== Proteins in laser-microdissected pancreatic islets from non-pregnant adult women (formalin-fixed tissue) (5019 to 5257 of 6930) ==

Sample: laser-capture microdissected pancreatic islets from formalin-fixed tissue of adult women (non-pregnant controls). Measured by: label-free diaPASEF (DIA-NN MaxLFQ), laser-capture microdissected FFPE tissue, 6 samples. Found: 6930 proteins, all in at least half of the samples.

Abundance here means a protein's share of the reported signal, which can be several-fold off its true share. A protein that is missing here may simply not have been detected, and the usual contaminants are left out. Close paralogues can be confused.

CBX7, Chromobox protein homolog 7  19 ppm
PGPEP1, Pyroglutamyl-peptidase 1  19 ppm
TENT5C, Terminal nucleotidyltransferase 5C  19 ppm
TSPAN8, Tetraspanin-8  19 ppm
PLA2G4C, Cytosolic phospholipase A2 gamma  19 ppm
CAAP1, Caspase activity and apoptosis inhibitor 1  19 ppm
MIPEP, Mitochondrial intermediate peptidase  19 ppm
SLC25A35, Solute carrier family 25 member 35  19 ppm
C8G, Complement component C8 gamma chain  19 ppm
TBC1D5, TBC1 domain family member 5  19 ppm
PBX1, Pre-B-cell leukemia transcription factor 1  19 ppm
CBX6, Chromobox protein homolog 6  19 ppm
LLGL1, Lethal(2) giant larvae protein homolog 1  19 ppm
ADIRF, Adipogenesis regulatory factor  19 ppm
NTN4, Netrin-4  19 ppm
SLC7A14, Solute carrier family 7 member 14  19 ppm
MPP7, MAGUK p55 subfamily member 7  19 ppm
HDAC3, Histone deacetylase 3  19 ppm
MANEA, Glycoprotein endo-alpha-1,2-mannosidase  19 ppm
P3H3, Prolyl 3-hydroxylase 3  19 ppm
RAI1, Retinoic acid-induced protein 1  19 ppm
GATAD2A, Transcriptional repressor p66-alpha  19 ppm
KCNJ11, ATP-sensitive inward rectifier potassium channel 11  19 ppm
MCM3AP, Germinal-center associated nuclear protein  19 ppm
TRMT1, tRNA (guanine(26)-N(2))-dimethyltransferase  19 ppm
TSEN34, tRNA-splicing endonuclease subunit Sen34  19 ppm
SRPK1, SRSF protein kinase 1  19 ppm
FMNL2, Formin-like protein 2  19 ppm
BBX, HMG box transcription factor BBX  19 ppm
RBM34, RNA-binding protein 34  19 ppm
CYBC1, Cytochrome b-245 chaperone 1  19 ppm
RAB36, Ras-related protein Rab-36  19 ppm
UNC119, Protein unc-119 homolog A  19 ppm
IKBKG, NF-kappa-B essential modulator  19 ppm
UPRT, Uracil phosphoribosyltransferase homolog  18 ppm
MYD88, Myeloid differentiation primary response protein MyD88  18 ppm
TMEM168, Transmembrane protein 168  18 ppm
BID, BH3-interacting domain death agonist  18 ppm
SNAP23, Synaptosomal-associated protein 23  18 ppm
INTS9, Integrator complex subunit 9  18 ppm
TC2N, Tandem C2 domains nuclear protein  18 ppm
TTC8, Tetratricopeptide repeat protein 8  18 ppm
SPEN, Msx2-interacting protein  18 ppm
GALNT3, Polypeptide N-acetylgalactosaminyltransferase 3  18 ppm
TAX1BP1, Tax1-binding protein 1  18 ppm
FARP2, FERM, ARHGEF and pleckstrin domain-containing protein 2  18 ppm
SUGP1, SURP and G-patch domain-containing protein 1  18 ppm
DCTPP1, dCTP pyrophosphatase 1  18 ppm
ZMAT2, Zinc finger matrin-type protein 2  18 ppm
MPDZ, Multiple PDZ domain protein  18 ppm
MTIF3, Translation initiation factor IF-3, mitochondrial  18 ppm
IL18, Interleukin-18  18 ppm
C1QL1, C1q-related factor  18 ppm
DNM3, Dynamin-3  18 ppm
MRPL14, Large ribosomal subunit protein uL14m  18 ppm
ENDOG, Endonuclease G, mitochondrial  18 ppm
USP48, Ubiquitin carboxyl-terminal hydrolase 48  18 ppm
PIKFYVE, 1-phosphatidylinositol 3-phosphate 5-kinase  18 ppm
TAPBPL, Tapasin-related protein  18 ppm
GUCY1A2, Guanylate cyclase soluble subunit alpha-2  18 ppm
TUBA8, Tubulin alpha-8 chain  18 ppm
SRA1, Steroid receptor RNA activator 1  18 ppm
INTS13, Integrator complex subunit 13  18 ppm
RELCH, RAB11-binding protein RELCH  18 ppm
MED25, Mediator of RNA polymerase II transcription subunit 25  18 ppm
DECR2, Peroxisomal 2,4-dienoyl-CoA reductase [(3E)-enoyl-CoA-producing]  18 ppm
GOSR2, Golgi SNAP receptor complex member 2  18 ppm
EXOSC5, Exosome complex component RRP46  18 ppm
ABHD17A, Alpha/beta hydrolase domain-containing protein 17A  18 ppm
SLC27A2, Long-chain fatty acid transport protein 2  18 ppm
SLC25A52/SLC25A51, Mitochondrial nicotinamide adenine dinucleotide transporter SLC25A52  18 ppm
ZBED3, Zinc finger BED domain-containing protein 3  18 ppm
PTRH1, Peptidyl-tRNA hydrolase  18 ppm
MED4, Mediator of RNA polymerase II transcription subunit 4  18 ppm
OGFOD3, 2-oxoglutarate and iron-dependent oxygenase domain-containing protein 3  18 ppm
WDR73, Integrator complex assembly factor WDR73  18 ppm
TIMMDC1, Complex I assembly factor TIMMDC1, mitochondrial  18 ppm
CCDC51, Mitochondrial potassium channel  18 ppm
PRKCE, Protein kinase C epsilon type  18 ppm
NMD3, 60S ribosomal export protein NMD3  18 ppm
POLR1G, DNA-directed RNA polymerase I subunit RPA34  18 ppm
ACSL4, Long-chain-fatty-acid--CoA ligase 4  18 ppm
TTC4, Tetratricopeptide repeat protein 4  18 ppm
GABARAP, Gamma-aminobutyric acid receptor-associated protein  18 ppm
SLC2A2, Solute carrier family 2, facilitated glucose transporter member 2  18 ppm
GOLGA7, Golgin subfamily A member 7  18 ppm
BAIAP3, BAI1-associated protein 3  18 ppm
IPO13, Importin-13  18 ppm
NQO1, NAD(P)H dehydrogenase [quinone] 1  18 ppm
CD248, Endosialin  18 ppm
NKX6-2, Homeobox protein Nkx-6.2  18 ppm
PARP14, Protein mono-ADP-ribosyltransferase PARP14  18 ppm
RANBP9, Ran-binding protein 9  18 ppm
ATP6V0A2, V-type proton ATPase 116 kDa subunit a 2  18 ppm
BRD1, Bromodomain-containing protein 1  18 ppm
MED12, Mediator of RNA polymerase II transcription subunit 12  18 ppm
KIRREL2, Kin of IRRE-like protein 2  18 ppm
PACSIN1, Protein kinase C and casein kinase substrate in neurons protein 1  18 ppm
HERC1, Probable E3 ubiquitin-protein ligase HERC1  18 ppm
TMEM260, Protein O-mannosyl-transferase TMEM260  18 ppm
GABPA, GA-binding protein alpha chain  18 ppm
ACP6, Lysophosphatidic acid phosphatase type 6  18 ppm
ITIH1, Inter-alpha-trypsin inhibitor heavy chain H1  18 ppm
PRKD2, Serine/threonine-protein kinase D2  18 ppm
RAB32, Ras-related protein Rab-32  18 ppm
TRIM21, E3 ubiquitin-protein ligase TRIM21  18 ppm
EDEM3, ER degradation-enhancing alpha-mannosidase-like protein 3  18 ppm
NOS3, Nitric oxide synthase 3  18 ppm
ERBIN, Erbin  18 ppm
TMED3, Transmembrane emp24 domain-containing protein 3  18 ppm
RPS19BP1, Active regulator of SIRT1  18 ppm
HEATR5B, HEAT repeat-containing protein 5B  18 ppm
REPS1, RalBP1-associated Eps domain-containing protein 1  18 ppm
SFXN5, Sideroflexin-5  18 ppm
PRKAB1, 5'-AMP-activated protein kinase subunit beta-1  18 ppm
TRMT61A, tRNA (adenine(58)-N(1))-methyltransferase catalytic subunit TRMT61A  18 ppm
ARHGAP5, Rho GTPase-activating protein 5  18 ppm
GLCE, D-glucuronyl C5-epimerase  18 ppm
NDEL1, Nuclear distribution protein nudE-like 1  18 ppm
SLC35B3, Adenosine 3'-phospho 5'-phosphosulfate transporter 2  18 ppm
ZNF629, Zinc finger protein 629  18 ppm
POM121C, Nuclear envelope pore membrane protein POM 121C  18 ppm
ZNG1A, Zinc-regulated GTPase metalloprotein activator 1A  18 ppm
FSD1L, FSD1-like protein  18 ppm
ETV6, Transcription factor ETV6  18 ppm
PXK, PX domain-containing protein kinase-like protein  18 ppm
HAL, Histidine ammonia-lyase  18 ppm
FUT8, Alpha-(1,6)-fucosyltransferase  18 ppm
ATG2B, Autophagy-related protein 2 homolog B  18 ppm
CELA2B, Chymotrypsin-like elastase family member 2B  18 ppm
PHKA1, Phosphorylase b kinase regulatory subunit alpha, skeletal muscle isoform  18 ppm
PRX, Periaxin  18 ppm
C2CD4A, C2 calcium-dependent domain-containing protein 4A  18 ppm
SPON1, Spondin-1  18 ppm
FBLIM1, Filamin-binding LIM protein 1  18 ppm
EVI5L, EVI5-like protein  18 ppm
KIAA0319L, Dyslexia-associated protein KIAA0319-like protein  18 ppm
CDC34, Ubiquitin-conjugating enzyme E2 R1  18 ppm
SESN2, Sestrin-2  18 ppm
MIER1, Mesoderm induction early response protein 1  18 ppm
SOWAHC, Ankyrin repeat domain-containing protein SOWAHC  18 ppm
GOLIM4, Golgi integral membrane protein 4  18 ppm
ICMT, Protein-S-isoprenylcysteine O-methyltransferase  18 ppm
EPS8, Epidermal growth factor receptor kinase substrate 8  18 ppm
PABIR1, PPP2R1A-PPP2R2A-interacting phosphatase regulator 1  18 ppm
SPRYD3, SPRY domain-containing protein 3  18 ppm
SGF29, SAGA-associated factor 29  18 ppm
RNLS, Renalase  18 ppm
PHYHD1, Phytanoyl-CoA dioxygenase domain-containing protein 1  18 ppm
PALM3, Paralemmin-3  18 ppm
RTF2, Replication termination factor 2  18 ppm
CHPF2, Chondroitin sulfate glucuronyltransferase  18 ppm
TRIM47, E3 ubiquitin-protein ligase TRIM47  18 ppm
RRP1B, Ribosomal RNA processing protein 1 homolog B  18 ppm
PANK2, Pantothenate kinase 2, mitochondrial  18 ppm
RRP15, RRP15-like protein  18 ppm
TMCO3, Transmembrane and coiled-coil domain-containing protein 3  18 ppm
SPAST, Spastin  18 ppm
IRF2BP1, Interferon regulatory factor 2-binding protein 1  18 ppm
FERMT3, Fermitin family homolog 3  18 ppm
LAGE3, EKC/KEOPS complex subunit LAGE3  18 ppm
AK4, Adenylate kinase 4, mitochondrial  18 ppm
ABHD4, (Lyso)-N-acylphosphatidylethanolamine lipase  17 ppm
QPRT, Nicotinate-nucleotide pyrophosphorylase [carboxylating]  17 ppm
TSR1, Pre-rRNA-processing protein TSR1 homolog  17 ppm
WDR45, WD repeat domain phosphoinositide-interacting protein 4  17 ppm
ITPR1, Inositol 1,4,5-trisphosphate-gated calcium channel ITPR1  17 ppm
ACTR3B, Actin-related protein 3B  17 ppm
PCDHB5, Protocadherin beta-5  17 ppm
SRXN1, Sulfiredoxin-1  17 ppm
RPAP3, RNA polymerase II-associated protein 3  17 ppm
HS3ST3B1, Heparan sulfate glucosamine 3-O-sulfotransferase 3B1  17 ppm
LPIN1, Phosphatidate phosphatase LPIN1  17 ppm
NAA35, N-alpha-acetyltransferase 35, NatC auxiliary subunit  17 ppm
DCAF13, DDB1- and CUL4-associated factor 13  17 ppm
CWC27, Spliceosome-associated protein CWC27 homolog  17 ppm
STK32C, Serine/threonine-protein kinase 32C  17 ppm
SLC35C2, Solute carrier family 35 member C2  17 ppm
VIRMA, Protein virilizer homolog  17 ppm
STRN, Striatin  17 ppm
HOMER2, Homer protein homolog 2  17 ppm
DGKE, Diacylglycerol kinase epsilon  17 ppm
FRMD8, FERM domain-containing protein 8  17 ppm
CFD, Complement factor D  17 ppm
ABHD17B, Alpha/beta hydrolase domain-containing protein 17B  17 ppm
POLR3E, DNA-directed RNA polymerase III subunit RPC5  17 ppm
CTSL, Procathepsin L  17 ppm
TSC22D1, TSC22 domain family protein 1  17 ppm
NOP10, H/ACA ribonucleoprotein complex subunit 3  17 ppm
POLR3F, DNA-directed RNA polymerase III subunit RPC6  17 ppm
MTSS1, Protein MTSS 1  17 ppm
DHRS7B, Dehydrogenase/reductase SDR family member 7B  17 ppm
GTF3C2, General transcription factor 3C polypeptide 2  17 ppm
PTK2B, Protein-tyrosine kinase 2-beta  17 ppm
WDFY3, WD repeat and FYVE domain-containing protein 3  17 ppm
NOSTRIN, Nostrin  17 ppm
SPATS2L, SPATS2-like protein  17 ppm
EIF2AK3, Eukaryotic translation initiation factor 2-alpha kinase 3  17 ppm
YEATS4, YEATS domain-containing protein 4  17 ppm
MARK1, Serine/threonine-protein kinase MARK1  17 ppm
MPV17, Mitochondrial inner membrane protein Mpv17  17 ppm
CBL, E3 ubiquitin-protein ligase CBL  17 ppm
SLC44A3, Choline transporter-like protein 3  17 ppm
KIAA1191, Putative monooxygenase p33MONOX  17 ppm
ABHD14A, Protein ABHD14A  17 ppm
DNAJC2, DnaJ homolog subfamily C member 2  17 ppm
CEP97, Centrosomal protein of 97 kDa  17 ppm
WDR47, WD repeat-containing protein 47  17 ppm
FMOD, Fibromodulin  17 ppm
PDE6D, Retinal rod rhodopsin-sensitive cGMP 3',5'-cyclic phosphodiesterase subunit delta  17 ppm
SSR2, Translocon-associated protein subunit beta  17 ppm
AGPS, Alkyldihydroxyacetonephosphate synthase, peroxisomal  17 ppm
MTCL3, Microtubule cross-linking factor 3  17 ppm
ANKRD13D, Ankyrin repeat domain-containing protein 13D  17 ppm
PNPLA4, Patatin-like phospholipase domain-containing protein 4  17 ppm
EDARADD, Ectodysplasin-A receptor-associated adapter protein  17 ppm
GNA12, Guanine nucleotide-binding protein subunit alpha-12  17 ppm
NLE1, Notchless protein homolog 1  17 ppm
ZMYM3, Zinc finger MYM-type protein 3  17 ppm
UBR2, E3 ubiquitin-protein ligase UBR2  17 ppm
STK4, Serine/threonine-protein kinase 4  17 ppm
NEFM, Neurofilament medium polypeptide  17 ppm
TMEM223, Transmembrane protein 223  17 ppm
RALBP1, RalA-binding protein 1  17 ppm
PROX1, Prospero homeobox protein 1  17 ppm
FNBP4, Formin-binding protein 4  17 ppm
ADAM17, Disintegrin and metalloproteinase domain-containing protein 17  17 ppm
EFCAB12, EF-hand calcium-binding domain-containing protein 12  17 ppm
DPAGT1, UDP-N-acetylglucosamine--dolichyl-phosphate N-acetylglucosaminephosphotransferase  17 ppm
MAN2A2, Alpha-mannosidase 2x  17 ppm
SLC9A8, Sodium/hydrogen exchanger 8  17 ppm
NR2C2AP, Nuclear receptor 2C2-associated protein  17 ppm
NCBP2AS2, Protein NCBP2AS2  17 ppm
CHKA, Choline kinase alpha  17 ppm
TBC1D8, TBC1 domain family member 8  17 ppm
MLLT1, Protein ENL  17 ppm
FAM107B, Protein FAM107B  17 ppm
ALG14, UDP-N-acetylglucosamine transferase subunit ALG14  17 ppm
B9D1, B9 domain-containing protein 1  17 ppm